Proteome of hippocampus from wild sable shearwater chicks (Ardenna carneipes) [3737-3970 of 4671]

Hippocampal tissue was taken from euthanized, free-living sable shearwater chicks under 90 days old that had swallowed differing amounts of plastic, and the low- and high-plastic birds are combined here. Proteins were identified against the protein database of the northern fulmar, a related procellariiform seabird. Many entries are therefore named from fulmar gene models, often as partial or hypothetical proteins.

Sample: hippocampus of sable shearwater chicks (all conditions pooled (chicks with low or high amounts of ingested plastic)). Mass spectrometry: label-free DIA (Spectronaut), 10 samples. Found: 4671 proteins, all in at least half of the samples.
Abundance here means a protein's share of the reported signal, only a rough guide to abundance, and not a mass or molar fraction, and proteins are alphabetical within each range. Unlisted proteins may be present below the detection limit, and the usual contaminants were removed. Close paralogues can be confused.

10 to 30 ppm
Spindlin-W, partial (KFV88941.1)
RING finger protein unkempt, partial (KFV89011.1)
Zinc finger protein ZPR1, partial (KFV89060.1)
Germinal-center associated nuclear protein, partial (KFV89061.1)
Integral membrane protein 2B, partial (KFV89136.1)
Small glutamine-rich tetratricopeptide repeat-containing protein beta (KFV89176.1)
Tectonin beta-propeller repeat-containing protein 2, partial (KFV89235.1)
Podocalyxin-like 2, partial (KFV89466.1)
Integrin beta-8, partial (KFV89535.1)
Bisphosphoglycerate mutase (KFV89546.1)
Nardilysin, partial (KFV90392.1)
hypothetical protein N327_00248, partial (KFV91008.1)
Tyrosine-protein kinase Fer, partial (KFV91631.1)
F-box only protein 6, partial (KFV91671.1)
Mitogen-activated protein kinase kinase kinase 13, partial (KFV91774.1)
UPF0565 protein C2orf69 (KFV92112.1)
Uridine 5'-monophosphate synthase, partial (KFV92520.1)
Bardet-Biedl syndrome 2 protein, partial (KFV92955.1)
Tyrosine-protein phosphatase non-receptor type 1, partial (KFV93111.1)
7-dehydrocholesterol reductase (KFV93352.1)
Leucine-rich repeat and calponin homology domain-containing protein 2, partial (KFV93766.1)
Ras-related protein Rab-28, partial (KFV93865.1)
Superkiller viralicidic activity 2-like 2, partial (KFV94140.1)
Vacuolar fusion protein CCZ1, partial (KFV94436.1)
Thioredoxin domain-containing protein 5, partial (KFV94443.1)
Centriolar coiled-coil protein of 110 kDa (KFV94701.1)
U4/U6 small nuclear ribonucleoprotein Prp3 (KFV94796.1)
PITH domain-containing protein 1, partial (KFV95214.1)
Beta-lactamase-like 2, partial (KFV95293.1)
Serine/threonine-protein kinase 32C, partial (KFV95495.1)
Ubiquitin carboxyl-terminal hydrolase 12, partial (KFV95527.1)
Protein phosphatase 1F, partial (KFV95893.1)
FAST kinase domain-containing protein 2, partial (KFV95917.1)
Tyrosine 3-monooxygenase, partial (KFV96011.1)
Dihydroxyacetone phosphate acyltransferase, partial (KFV96108.1)
Stearoyl-CoA desaturase 5, partial (KFV96130.1)
UPF0577 protein KIAA1324-like, partial (KFV96387.1)
1-phosphatidylinositol 4,5-bisphosphate phosphodiesterase beta-4 (KFV96494.1)
Serine/threonine-protein phosphatase 6 regulatory ankyrin repeat subunit A, partial (KFV96652.1)
hypothetical protein N327_12594 (KFV96733.1)
Protein FAM45A, partial (KFV96742.1)
Zinc transporter ZIP12, partial (KFV96758.1)
cAMP-regulated phosphoprotein 21, partial (KFV97157.1)
Leucine-rich repeat transmembrane neuronal protein 2, partial (KFV97297.1)
Protein kinase C and casein kinase substrate in neurons protein 3, partial (KFV97544.1)
Tubby-related protein 3, partial (KFV97610.1)
Leucine-rich repeat-containing protein 73, partial (KFV97622.1)
Protocadherin alpha-C2 (KFV97860.1)
Neuropilin-2, partial (KFV98073.1)
hypothetical protein N327_03844, partial (KFV98487.1)
Vang-like 1 (KFV98521.1)
Zinc finger CCCH domain-containing protein 18 (KFV98740.1)
Splicing factor 3A subunit 3, partial (KFV98955.1)
Spermatogenesis-associated protein 2, partial (KFV99073.1)
Trafficking protein particle complex subunit 2-like, partial (KFV99334.1)
YLP motif-containing protein 1, partial (KFV99342.1)
Band 4.1-like 4B, partial (KFV99937.1)
Pre-mRNA-splicing factor ATP-dependent RNA helicase PRP16, partial (KFW00031.1)
CLIP-associating protein 1 (KFW00301.1)
Septin-10, partial (KFW00460.1)
AKT-interacting protein (KFW00539.1)
Cytoplasmic polyadenylation element-binding protein 4, partial (KFW00573.1)
Thioredoxin, partial (KFW00817.1)
Dehydrogenase/reductase SDR family member on chromosome X, partial (KFW00851.1)
Craniofacial development protein 1, partial (KFW00864.1)
Membrane-associated guanylate kinase, WW and PDZ domain-containing protein 1, partial (KFW00877.1)
Protein DENND6B, partial (KFW00992.1)
Somatostatin, partial (KFW01322.1)
RNA methyltransferase-like 1, partial (KFW01467.1)
Ubiquitin-associated and SH3 domain-containing protein B, partial (KFW01793.1)
Ankyrin repeat and BTB/POZ domain-containing protein BTBD11, partial (KFW02509.1)
Beta-1,3-galactosyltransferase 6, partial (KFW02517.1)
Janus kinase and microtubule-interacting protein 3, partial (KFW02565.1)
DNA ligase 4 (KFW02643.1)
Nuclear pore complex protein Nup160, partial (KFW02946.1)
Microtubule-associated serine/threonine-protein kinase 2, partial (KFW03104.1)
Protein cereblon, partial (KFW03487.1)
Tropomyosin beta chain, partial (KFW03509.1)
Golgi-associated PDZ and coiled-coil motif-containing protein, partial (KFW03697.1)
Pre-mRNA-splicing factor 38A, partial (KFW03856.1)
SPRY domain-containing protein 7, partial (KFW03930.1)
Peptidyl-prolyl cis-trans isomerase FKBP9, partial (KFW04263.1)
Carbonic anhydrase-related protein 10, partial (KFW04340.1)
Plakophilin-2, partial (KFW04540.1)
RNA polymerase II-associated protein 3, partial (KFW04948.1)
ATP synthase mitochondrial F1 complex assembly factor 1, partial (KFW05183.1)
Beta-hexosaminidase subunit alpha, partial (KFW05233.1)
WD repeat domain phosphoinositide-interacting protein 3, partial (KFW05482.1)
hypothetical protein N327_08121, partial (KFW05645.1)
26S proteasome non-ATPase regulatory subunit 9, partial (KFW05696.1)
D-amino-acid oxidase (KFW06110.1)
DnaJ subfamily C member 3, partial (KFW06133.1)
PHD finger protein 14, partial (KFW06253.1)
Fibroblast growth factor 1, partial (KFW06301.1)
Exocyst complex component 6, partial (KFW06386.1)
Serine protease HTRA1, partial (KFW06463.1)
Heparan-sulfate 6-O-sulfotransferase 2, partial (KFW06708.1)
Stonin-2, partial (KFW06754.1)
Tumor protein p63-regulated gene 1-like, partial (KFW06911.1)
Cathepsin L1, partial (KFW07215.1)
Delta-1-pyrroline-5-carboxylate synthase, partial (KFW07473.1)
Insulin-like growth factor 1 receptor, partial (KFW07518.1)
Charged multivesicular body protein 2b, partial (KFW07829.1)
Ribonucleoside-diphosphate reductase large subunit, partial (KFW07831.1)
Voltage-dependent L-type calcium channel subunit alpha-1C, partial (KFW07997.1)
Leucine-rich repeat transmembrane protein FLRT3 (KFW08099.1)
Vacuolar fusion protein MON1 A (KFW08313.1)
Anaphase-promoting complex subunit 7, partial (KFW08449.1)
CDK5 and ABL1 enzyme substrate 1, partial (KFW09013.1)
Hephaestin, partial (KFW09091.1)
Syndecan-3, partial (KFW09098.1)
Transmembrane protein 63C, partial (KFW09192.1)
Transmembrane protein 43, partial (KFW09300.1)
Pumilio 2, partial (KFW09438.1)
Peroxisomal trans-2-enoyl-CoA reductase, partial (KFW09750.1)
Vesicle-associated membrane protein 4, partial (KFW10013.1)
Golgi reassembly-stacking protein 2, partial (KFW10026.1)
Lysophosphatidic acid receptor 1, partial (KFW10131.1)
Translin-associated protein X, partial (KFW10840.1)
Golgi-specific brefeldin A-resistance guanine nucleotide exchange factor 1, partial (KFW10874.1)
Protocadherin-11 X-linked, partial (KFW10924.1)
hypothetical protein N327_04667 (KFW11102.1)
E3 ubiquitin-protein ligase RNF123, partial (KFW11207.1)
Unconventional myosin-VIIa, partial (KFW11368.1)
putative E3 ubiquitin-protein ligase makorin-2, partial (KFW11615.1)
Integral membrane protein 2A, partial (KFW11764.1)
putative oxidoreductase ZK1290.5, partial (KFW11818.1)
Dehydrogenase/reductase SDR family member 11, partial (KFW12395.1)
Target of Myb protein 1, partial (KFW12439.1)
Peflin, partial (KFW12454.1)
coiled-coil domain-containing protein 93-like, partial (XP_009571079.1)
laminin subunit gamma-1 (XP_009571169.1)
trimeric intracellular cation channel type B, partial (XP_009571178.1)
phospholipid-transporting ATPase IB-like, partial (XP_009571181.1)
peptidyl-prolyl cis-trans isomerase H (XP_009571205.1)
DIS3-like exonuclease 2 {ECO:0000255 (XP_009571306.1)
transcriptional repressor p66-beta (XP_009571369.1)
E3 ubiquitin-protein ligase TRIP12-like, partial (XP_009571468.1)
UV radiation resistance-associated gene protein-like, partial (XP_009571670.1)
LOW QUALITY PROTEIN: ATP-binding cassette sub-family A member 1-like (XP_009571852.1)
LOW QUALITY PROTEIN: myosin-3-like, partial (XP_009571859.1)
1-phosphatidylinositol 4,5-bisphosphate phosphodiesterase gamma-1-like (XP_009571865.1)
polymerase I and transcript release factor-like (XP_009571880.1)
death-associated protein kinase 3, partial (XP_009572257.1)
UPF0501 protein KIAA1430-like, partial (XP_009572588.1)
histidine triad nucleotide-binding protein 3, partial (XP_009572623.1)
inactive dipeptidyl peptidase 10 (XP_009572881.1)
bromodomain-containing protein 4-like, partial (XP_009572967.1)
LOW QUALITY PROTEIN: calpain-1 catalytic subunit-like, partial (XP_009573012.1)
regulator of chromosome condensation (XP_009573137.1)
synaptic vesicular amine transporter (XP_009573275.1)
baculoviral IAP repeat-containing protein 6-like, partial (XP_009573323.1)
lysosomal protective protein, partial (XP_009573557.1)
28S ribosomal protein S26, mitochondrial, partial (XP_009573568.1)
LOW QUALITY PROTEIN: gamma-aminobutyric acid receptor subunit delta (XP_009573614.1)
adenylate cyclase type 2-like, partial (XP_009573966.1)
N-alpha-acetyltransferase 35, NatC auxiliary subunit-like (XP_009574219.1)
proteasome subunit alpha type-3 (XP_009574239.1)
LOW QUALITY PROTEIN: mitogen-activated protein kinase-binding protein 1-like, partial (XP_009574344.1)
GTP-binding protein Rit1 (XP_009574360.1)
uncharacterized protein LOC104075643 (XP_009574513.1)
adenylate kinase 2, mitochondrial (XP_009574543.1)
receptor-type tyrosine-protein phosphatase N2-like, partial (XP_009574876.1)
rho GTPase-activating protein 26-like, partial (XP_009574950.1)
protein FAM221A (XP_009574977.1)
receptor-type tyrosine-protein phosphatase gamma (XP_009575077.1)
nuclear factor NF-kappa-B p100 subunit-like, partial (XP_009575179.1)
nucleolar RNA helicase 2-like, partial (XP_009575208.1)
YTH domain-containing protein 2-like, partial (XP_009575360.1)
costars family protein ABRACL (XP_009575376.1)
ras association domain-containing protein 5, partial (XP_009575384.1)
protein furry homolog (XP_009575513.1)
alpha-parvin-like, partial (XP_009575810.1)
vezatin, partial (XP_009575998.1)
tyrosine-protein phosphatase non-receptor type 11-like, partial (XP_009576045.1)
coiled-coil domain-containing protein 58, partial (XP_009576260.1)
brefeldin A-inhibited guanine nucleotide-exchange protein 1-like, partial (XP_009576383.1)
potassium channel subfamily T member 1-like, partial (XP_009576649.1)
glucose-6-phosphate translocase isoform X1 (XP_009576691.1)
ATP synthase subunit delta, mitochondrial, partial (XP_009576775.1)
lipopolysaccharide-responsive and beige-like anchor protein, partial (XP_009577033.1)
alpha-1,2-mannosyltransferase ALG9-like, partial (XP_009577068.1)
type I inositol 1,4,5-trisphosphate 5-phosphatase (XP_009577090.1)
28S ribosomal protein S27, mitochondrial-like, partial (XP_009577237.1)
sia-alpha-2,3-Gal-beta-1,4-GlcNAc-R:alpha 2,8-sialyltransferase, partial (XP_009577341.1)
LOW QUALITY PROTEIN: protein phosphatase Slingshot homolog 2-like, partial (XP_009577455.1)
E3 ubiquitin-protein ligase TRIM39-like (XP_009577651.1)
erlin-1 (XP_009577783.1)
regulator of nonsense transcripts 3B, partial (XP_009577861.1)
mitogen-activated protein kinase kinase kinase kinase 3, partial (XP_009578020.1)
dynamin-2-like, partial (XP_009578388.1)
poly(ADP-ribose) glycohydrolase (XP_009578422.1)
serine hydroxymethyltransferase, cytosolic isoform X1 (XP_009578908.1)
protein MON2 homolog (XP_009579031.1)
LOW QUALITY PROTEIN: leucine-rich repeat LGI family member 3, partial (XP_009579089.1)
leucine-rich repeat and calponin homology domain-containing protein 2, partial (XP_009579387.1)
carnitine O-palmitoyltransferase 1, liver isoform-like, partial (XP_009579610.1)
sorting nexin-13-like, partial (XP_009579790.1)
endoribonuclease Dicer, partial (XP_009579824.1)
ubiquitin-associated protein 2-like (XP_009580074.1)
collagen alpha-2(IV) chain (XP_009580178.1)
tectonin beta-propeller repeat-containing protein 2 (XP_009580334.1)
janus kinase and microtubule-interacting protein 1, partial (XP_009580566.1)
LOW QUALITY PROTEIN: uncharacterized protein KIAA0513 homolog, partial (XP_009580821.1)
aspartyl/asparaginyl beta-hydroxylase-like, partial (XP_009580967.1)
tomoregulin-1, partial (XP_009580988.1)
glutamate receptor ionotropic, kainate 2, partial (XP_009581276.1)
LOW QUALITY PROTEIN: protein MB21D2-like (XP_009581789.1)
inverted formin-2-like, partial (XP_009581886.1)
non-lysosomal glucosylceramidase-like, partial (XP_009582220.1)
galactocerebrosidase, partial (XP_009582277.1)
1,4-alpha-glucan-branching enzyme, partial (XP_009582758.1)
ubiquinol-cytochrome-c reductase complex assembly factor 1, partial (XP_009583027.1)
mortality factor 4-like protein 1 isoform X1 (XP_009583083.1)
collagen alpha-5(IV) chain (XP_009583096.1)
insulin receptor substrate 2-B-like (XP_009583097.1)
LOW QUALITY PROTEIN: eukaryotic translation initiation factor 5B-like (XP_009583135.1)
exportin-5, partial (XP_009583810.1)
LOW QUALITY PROTEIN: golgin subfamily A member 3-like (XP_009583826.1)
ras-related protein Rap-1A (XP_009583829.1)
LOW QUALITY PROTEIN: RNA-binding protein Musashi homolog 1-like, partial (XP_009583946.1)
UPF0317 protein C14orf159 homolog, mitochondrial-like, partial (XP_009583954.1)
oxysterol-binding protein-related protein 2-like (XP_009583969.1)
dihydroxyacetone phosphate acyltransferase-like, partial (XP_009584415.1)
protein unc-45 homolog A, partial (XP_009584870.1)
neuroligin-1-like (XP_009584914.1)
endoplasmic reticulum lectin 1, partial (XP_009585202.1)
methyltransferase-like protein 16, partial (XP_009585604.1)
cleft lip and palate transmembrane protein 1-like protein, partial (XP_009585785.1)
prosaposin, partial (XP_009585869.1)
ralBP1-associated Eps domain-containing protein 1 isoform X1 (XP_009586072.1)
EGF-like repeat and discoidin I-like domain-containing protein 3, partial (XP_009586132.1)
putative RNA-binding protein 15, partial (XP_009586249.1)
membrane-associated progesterone receptor component 2 (XP_009586352.1)